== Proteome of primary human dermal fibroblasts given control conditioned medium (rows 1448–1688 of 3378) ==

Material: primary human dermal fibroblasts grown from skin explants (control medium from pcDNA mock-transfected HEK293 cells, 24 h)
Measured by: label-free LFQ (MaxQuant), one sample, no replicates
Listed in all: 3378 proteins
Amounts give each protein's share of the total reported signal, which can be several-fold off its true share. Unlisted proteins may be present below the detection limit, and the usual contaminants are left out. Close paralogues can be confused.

FKBP7 – Peptidyl-prolyl cis-trans isomerase FKBP7; 42 ppm
SMAP – Small acidic protein; 42 ppm
NECAP2 – Adaptin ear-binding coat-associated protein 2; 42 ppm
PACS1 – Phosphofurin acidic cluster sorting protein 1; 41 ppm
GOLGB1 – Golgin subfamily B member 1; 41 ppm
DUSP3 – Dual specificity protein phosphatase 3; 41 ppm
PXDN – Peroxidasin homolog; 41 ppm
STXBP1 – Syntaxin-binding protein 1; 41 ppm
ALDOC – Fructose-bisphosphate aldolase C; 41 ppm
OCIAD1 – OCIA domain-containing protein 1; 41 ppm
PNPO – Pyridoxine-5'-phosphate oxidase; 41 ppm
EWSR1 – RNA-binding protein EWS; 41 ppm
GBF1 – Golgi-specific brefeldin A-resistance guanine nucleotide exchange factor 1; 40 ppm
CDC42BPB – Serine/threonine-protein kinase MRCK beta; 40 ppm
SPATS2L – SPATS2-like protein; 40 ppm
PTGR1 – Prostaglandin reductase 1; 40 ppm
PLP2 – Proteolipid protein 2; 40 ppm
UBA5 – Ubiquitin-like modifier-activating enzyme 5; 40 ppm
RAB5B – Ras-related protein Rab-5B; 40 ppm
MAGED2 – Melanoma-associated antigen D2; 40 ppm
CUL1 – Cullin-1; 40 ppm
ADSS2 – Adenylosuccinate synthetase isozyme 2; 40 ppm
NDUFA8 – NADH dehydrogenase [ubiquinone] 1 alpha subcomplex subunit 8; 40 ppm
FUBP3 – Far upstream element-binding protein 3; 40 ppm
TMTC3 – Protein O-mannosyl-transferase TMTC3; 40 ppm
MAPK14 – Mitogen-activated protein kinase 14; 40 ppm
MTCH1 – Mitochondrial carrier homolog 1; 39 ppm
STAU1 – Double-stranded RNA-binding protein Staufen homolog 1; 39 ppm
EIF2B1 – Translation initiation factor eIF2B subunit alpha; 39 ppm
RAB18 – Ras-related protein Rab-18; 39 ppm
BCAP29 – B-cell receptor-associated protein 29; 39 ppm
ARHGAP17 – Rho GTPase-activating protein 17; 39 ppm
SLC25A1 – Tricarboxylate transport protein, mitochondrial; 39 ppm
ALDH16A1 – Aldehyde dehydrogenase family 16 member A1; 39 ppm
ACAT2 – Acetyl-CoA acetyltransferase, cytosolic; 39 ppm
STX12 – Syntaxin-12; 39 ppm
TRAP1 – Heat shock protein 75 kDa, mitochondrial; 39 ppm
MXRA5 – Matrix-remodeling-associated protein 5; 39 ppm
ARFIP1 – Arfaptin-1; 39 ppm
KPNA2 – Importin subunit alpha-1; 39 ppm
TOMM40 – Mitochondrial import receptor subunit TOM40 homolog; 38 ppm
NDUFA10 – NADH dehydrogenase [ubiquinone] 1 alpha subcomplex subunit 10, mitochondrial; 38 ppm
MCM4 – DNA replication licensing factor MCM4; 38 ppm
LARP1 – La-related protein 1; 38 ppm
TM9SF2 – Transmembrane 9 superfamily member 2; 38 ppm
DDAH2 – Putative hydrolase DDAH2; 38 ppm
CELF1 – CUGBP Elav-like family member 1; 38 ppm
RBBP7 – Histone-binding protein RBBP7; 38 ppm
PPP1R14B – Protein phosphatase 1 regulatory subunit 14B; 38 ppm
RFTN1 – Raftlin; 38 ppm
BTF3L4 – Transcription factor BTF3 homolog 4; 38 ppm
EPB41L2 – Band 4.1-like protein 2; 38 ppm
TUBG1/TUBG2 – Tubulin gamma-1 chain; 38 ppm
NSUN2 – RNA cytosine C(5)-methyltransferase NSUN2; 38 ppm
GORASP2 – Golgi reassembly-stacking protein 2; 37 ppm
FAM98A – Protein FAM98A; 37 ppm
ALG5 – Dolichyl-phosphate beta-glucosyltransferase; 37 ppm
ADPGK – ADP-dependent glucokinase; 37 ppm
USP7 – Ubiquitin carboxyl-terminal hydrolase 7; 37 ppm
TIPRL – TIP41-like protein; 37 ppm
OXSR1 – Serine/threonine-protein kinase OSR1; 37 ppm
OSTF1 – Osteoclast-stimulating factor 1; 37 ppm
PTPA – Serine/threonine-protein phosphatase 2A activator; 37 ppm
SCAMP1 – Secretory carrier-associated membrane protein 1; 37 ppm
NDUFA9 – NADH dehydrogenase [ubiquinone] 1 alpha subcomplex subunit 9, mitochondrial; 37 ppm
NDUFB10 – NADH dehydrogenase [ubiquinone] 1 beta subcomplex subunit 10; 37 ppm
NDUFB4 – NADH dehydrogenase [ubiquinone] 1 beta subcomplex subunit 4; 37 ppm
RAB9A – Ras-related protein Rab-9A; 37 ppm
MYL9 – Myosin regulatory light polypeptide 9; 37 ppm
SLK – STE20-like serine/threonine-protein kinase; 37 ppm
SAMM50 – Sorting and assembly machinery component 50 homolog; 37 ppm
PLPP3 – Phospholipid phosphatase 3; 37 ppm
CEMIP – Cell migration-inducing and hyaluronan-binding protein; 37 ppm
EMC2 – ER membrane protein complex subunit 2; 37 ppm
NAE1 – NEDD8-activating enzyme E1 regulatory subunit; 37 ppm
PMM2 – Phosphomannomutase 2; 37 ppm
IPO9 – Importin-9; 37 ppm
TAPBP – Tapasin; 36 ppm
EMC7 – Endoplasmic reticulum membrane protein complex subunit 7; 36 ppm
CPSF6 – Cleavage and polyadenylation specificity factor subunit 6; 36 ppm
CDH2 – Cadherin-2; 36 ppm
EEF1E1 – Eukaryotic translation elongation factor 1 epsilon-1; 36 ppm
STAM – Signal transducing adapter molecule 1; 36 ppm
MCM5 – DNA replication licensing factor MCM5; 36 ppm
PLAA – Phospholipase A-2-activating protein; 36 ppm
CUL3 – Cullin-3; 36 ppm
UBE2M – NEDD8-conjugating enzyme Ubc12; 35 ppm
SRSF5 – Serine/arginine-rich splicing factor 5; 35 ppm
EIF3J – Eukaryotic translation initiation factor 3 subunit J; 35 ppm
RTCA – RNA 3'-terminal phosphate cyclase; 35 ppm
EIF4A3 – Eukaryotic initiation factor 4A-III; 35 ppm
PYCR2 – Pyrroline-5-carboxylate reductase 2; 35 ppm
GRB2 – Growth factor receptor-bound protein 2; 35 ppm
PTRH2 – Peptidyl-tRNA hydrolase 2, mitochondrial; 35 ppm
DCTN3 – Dynactin subunit 3; 35 ppm
FAF2 – FAS-associated factor 2; 35 ppm
EXOC6B – Exocyst complex component 6B; 35 ppm
ATP5MK – ATP synthase F(0) complex subunit k, mitochondrial; 35 ppm
UMPS – Uridine 5'-monophosphate synthase; 34 ppm
KPNA3 – Importin subunit alpha-4; 34 ppm
MEAK7 – MTOR-associated protein MEAK7; 34 ppm
ABCC1 – Multidrug resistance-associated protein 1; 34 ppm
SPCS1 – Microsomal signal peptidase 12 kDa subunit; 34 ppm
CYB5B – Cytochrome b5 type B; 34 ppm
VAC14 – Protein VAC14 homolog; 34 ppm
NLN – Neurolysin, mitochondrial; 34 ppm
ECE1 – Endothelin-converting enzyme 1; 34 ppm
DNAJC10 – DnaJ homolog subfamily C member 10; 34 ppm
ARMC9 – LisH domain-containing protein ARMC9; 34 ppm
PLXNB2 – Plexin-B2; 34 ppm
ELOVL1 – Very long chain fatty acid elongase 1; 34 ppm
ATP2B1 – Plasma membrane calcium-transporting ATPase 1; 34 ppm
PTX3 – Pentraxin-related protein PTX3; 34 ppm
NRDC – Nardilysin; 33 ppm
LAMTOR2 – Ragulator complex protein LAMTOR2; 33 ppm
NDUFA4 – Cytochrome c oxidase subunit NDUFA4; 33 ppm
WASHC4 – WASH complex subunit 4; 33 ppm
SERF2 – Small EDRK-rich factor 2; 33 ppm
F3 – Tissue factor; 33 ppm
BOLA2 – BolA-like protein 2; 33 ppm
EIF3K – Eukaryotic translation initiation factor 3 subunit K; 33 ppm
FDXR – NADPH:adrenodoxin oxidoreductase, mitochondrial; 33 ppm
SYAP1 – Synapse-associated protein 1; 33 ppm
IPO4 – Importin-4; 33 ppm
DNAJB4 – DnaJ homolog subfamily B member 4; 33 ppm
NIT2 – Omega-amidase NIT2; 33 ppm
TSNAX – Translin-associated protein X; 33 ppm
EXOC5 – Exocyst complex component 5; 33 ppm
GNAI3 – Guanine nucleotide-binding protein G(i) subunit alpha-3; 33 ppm
RBX1 – E3 ubiquitin-protein ligase RBX1; 33 ppm
PMPCB – Mitochondrial-processing peptidase subunit beta; 33 ppm
DNPEP – Aspartyl aminopeptidase; 33 ppm
IST1 – IST1 homolog; 32 ppm
CNPY3 – Protein canopy homolog 3; 32 ppm
BPNT1 – 3'(2'),5'-bisphosphate nucleotidase 1; 32 ppm
STRN – Striatin; 32 ppm
AMPD2 – AMP deaminase 2; 32 ppm
ADAM10 – Disintegrin and metalloproteinase domain-containing protein 10; 32 ppm
APBB1IP – Amyloid beta A4 precursor protein-binding family B member 1-interacting protein; 32 ppm
TMA7/TMA7B – Translation machinery-associated protein 7; 32 ppm
JPT2 – Jupiter microtubule associated homolog 2; 32 ppm
DDX46 – Probable ATP-dependent RNA helicase DDX46; 32 ppm
RPE – Ribulose-phosphate 3-epimerase; 32 ppm
PTPN1 – Tyrosine-protein phosphatase non-receptor type 1; 32 ppm
SCPEP1 – Retinoid-inducible serine carboxypeptidase; 32 ppm
TCEA1 – Transcription elongation factor A protein 1; 32 ppm
GFPT2 – Glutamine--fructose-6-phosphate aminotransferase [isomerizing] 2; 32 ppm
SOAT1 – Sterol O-acyltransferase 1; 32 ppm
SLC25A13 – Electrogenic aspartate/glutamate antiporter SLC25A13, mitochondrial; 32 ppm
NOTCH2 – Neurogenic locus notch homolog protein 2; 32 ppm
NBAS – NBAS subunit of NRZ tethering complex; 32 ppm
LIPA – Lysosomal acid lipase/cholesteryl ester hydrolase; 32 ppm
ITGA1 – Integrin alpha-1; 32 ppm
ATP6V0D1 – V-type proton ATPase subunit d 1; 32 ppm
BANF1 – Barrier-to-autointegration factor; 32 ppm
SEPTIN8 – Septin-8; 31 ppm
LYPLA1 – Acyl-protein thioesterase 1; 31 ppm
SPART – Spartin; 31 ppm
SH3PXD2B – SH3 and PX domain-containing protein 2B; 31 ppm
SSR3 – Translocon-associated protein subunit gamma; 31 ppm
TAX1BP3 – Tax1-binding protein 3; 31 ppm
TBCD – Tubulin-specific chaperone D; 31 ppm
PFAS – Phosphoribosylformylglycinamidine synthase; 31 ppm
EIF2B4 – Translation initiation factor eIF2B subunit delta; 31 ppm
AK4 – Adenylate kinase 4, mitochondrial; 31 ppm
SEC24B – Protein transport protein Sec24B; 31 ppm
ALG2 – Alpha-1,3/1,6-mannosyltransferase ALG2; 31 ppm
SEC61G – Protein transport protein Sec61 subunit gamma; 31 ppm
GFUS – GDP-L-fucose synthase; 31 ppm
CCDC22 – Coiled-coil domain-containing protein 22; 31 ppm
AGL – Glycogen debranching enzyme; 31 ppm
DIP2C/DIP2B – Disco-interacting protein 2 homolog C; 31 ppm
ACAD9 – Complex I assembly factor ACAD9, mitochondrial; 31 ppm
GREM1 – Gremlin-1; 31 ppm
FRMD6 – FERM domain-containing protein 6; 31 ppm
THADA – tRNA (32-2'-O)-methyltransferase regulator THADA; 31 ppm
ALDH3A2 – Aldehyde dehydrogenase family 3 member A2; 31 ppm
VASN – Vasorin; 31 ppm
SF3A1 – Splicing factor 3A subunit 1; 31 ppm
PSMB8 – Proteasome subunit beta type-8; 30 ppm
NDUFS5 – NADH dehydrogenase [ubiquinone] iron-sulfur protein 5; 30 ppm
SLC39A7 – Zinc transporter SLC39A7; 30 ppm
BLMH – Bleomycin hydrolase; 30 ppm
ASMTL – Probable bifunctional dTTP/UTP pyrophosphatase/methyltransferase protein; 30 ppm
PURB – Transcriptional regulator protein Pur-beta; 30 ppm
MTHFD1L – Monofunctional C1-tetrahydrofolate synthase, mitochondrial; 30 ppm
GNPDA2 – Glucosamine-6-phosphate deaminase 2; 30 ppm
HK2 – Hexokinase-2; 30 ppm
ACTR10 – Actin-related protein 10; 30 ppm
VPS28 – Vacuolar protein sorting-associated protein 28 homolog; 30 ppm
COPS7A – COP9 signalosome complex subunit 7a; 30 ppm
CZIB – CXXC motif containing zinc binding protein; 30 ppm
EFTUD2 – 116 kDa U5 small nuclear ribonucleoprotein component; 30 ppm
ATXN2L – Ataxin-2-like protein; 30 ppm
COPZ2 – Coatomer subunit zeta-2; 30 ppm
HSPB8 – Heat shock protein beta-8; 30 ppm
IMPA1 – Inositol monophosphatase 1; 30 ppm
YKT6 – Synaptobrevin homolog YKT6; 30 ppm
RAB11FIP5 – Rab11 family-interacting protein 5; 30 ppm
HIBCH – 3-hydroxyisobutyryl-CoA hydrolase, mitochondrial; 30 ppm
RBPMS – RNA-binding protein with multiple splicing; 29 ppm
CDK5RAP3 – CDK5 regulatory subunit-associated protein 3; 29 ppm
ATP5MJ – ATP synthase F(0) complex subunit j, mitochondrial; 29 ppm
UBFD1 – Ubiquitin domain-containing protein UBFD1; 29 ppm
ACADM – Medium-chain specific acyl-CoA dehydrogenase, mitochondrial; 29 ppm
THOP1 – Thimet oligopeptidase; 29 ppm
WASHC2C – WASH complex subunit 2C; 29 ppm
ALDH4A1 – Delta-1-pyrroline-5-carboxylate dehydrogenase, mitochondrial; 29 ppm
GMPR2 – GMP reductase 2; 29 ppm
HMOX2 – Heme oxygenase 2; 29 ppm
HNRNPA0 – Heterogeneous nuclear ribonucleoprotein A0; 29 ppm
FEN1 – Flap endonuclease 1; 29 ppm
SART3 – Spliceosome associated factor 3, U4/U6 recycling protein; 29 ppm
CYB5R1 – NADH-cytochrome b5 reductase 1; 29 ppm
NDUFS6 – NADH dehydrogenase [ubiquinone] iron-sulfur protein 6, mitochondrial; 29 ppm
GOLPH3 – Golgi phosphoprotein 3; 29 ppm
MOV10 – Helicase MOV-10; 29 ppm
MMS19 – MMS19 nucleotide excision repair protein homolog; 29 ppm
SPPL2A – Signal peptide peptidase-like 2A; 29 ppm
DPY30 – Protein dpy-30 homolog; 29 ppm
WASF2 – Actin-binding protein WASF2; 29 ppm
PARP4 – Protein mono-ADP-ribosyltransferase PARP4; 29 ppm
RIPOR1 – Rho family-interacting cell polarization regulator 1; 28 ppm
CERCAM – Inactive glycosyltransferase 25 family member 3; 28 ppm
TIMM9 – Mitochondrial import inner membrane translocase subunit Tim9; 28 ppm
CRAT – Carnitine O-acetyltransferase; 28 ppm
GIPC1 – PDZ domain-containing protein GIPC1; 28 ppm
KRT7 – Keratin, type II cytoskeletal 7; 28 ppm
DTYMK – Thymidylate kinase; 28 ppm
STIM1 – Stromal interaction molecule 1; 28 ppm
DCTN4 – Dynactin subunit 4; 28 ppm
PSPC1 – Paraspeckle component 1; 28 ppm
NT5C2 – Cytosolic purine 5'-nucleotidase; 28 ppm
MBOAT7 – Membrane-bound acylglycerophosphatidylinositol O-acyltransferase MBOAT7; 28 ppm
SF3B1 – Splicing factor 3B subunit 1; 28 ppm
ADRM1 – Proteasomal ubiquitin receptor ADRM1; 28 ppm
CHORDC1 – Cysteine and histidine-rich domain-containing protein 1; 28 ppm
MCM2 – DNA replication licensing factor MCM2; 28 ppm
PGM2 – Phosphopentomutase; 28 ppm
ISOC2 – Isochorismatase domain-containing protein 2; 28 ppm
U2SURP – U2 snRNP-associated SURP motif-containing protein; 28 ppm